**NCU06397 Profilin, Neurospora crassa [V5IQ46]**

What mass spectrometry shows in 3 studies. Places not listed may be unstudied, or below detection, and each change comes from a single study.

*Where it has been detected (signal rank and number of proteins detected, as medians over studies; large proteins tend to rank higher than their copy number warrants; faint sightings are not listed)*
cultured cells [#550 of 3200 (2 studies, 340 to 750)]
mycelium [#720 of 3600 (1 study)]
conidia [#880 of 3600 (1 study)]